LHP1 Chromo domain-containing protein LHP1, Arabidopsis thaliana

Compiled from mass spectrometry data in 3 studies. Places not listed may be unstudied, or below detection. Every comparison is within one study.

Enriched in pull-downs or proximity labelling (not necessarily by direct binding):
anti-GFP pull-downs from whole inflorescences of Arabidopsis thaliana | CLF-GFP pull-down vs wild-type control without GFP | quantified only in CLF-GFP (n=3)
anti-GFP pull-downs from whole inflorescences of Arabidopsis thaliana | SWN-GFP pull-down vs wild-type control without GFP | quantified only in SWN-GFP (n=3)
biotin-labelled streptavidin pull-downs from transgenic Arabidopsis thaliana seedlings expressing nuclear TurboID-YFP | histone H2B-TurboID pull-down vs nuclear TurboID-YFP control | 6.3x (n=3)

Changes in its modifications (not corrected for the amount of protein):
S53 phosphorylation (Q946J8): Arabidopsis thaliana suspension cell cultures | phosphite vs phosphate-starved | 2.4x lower (n=3)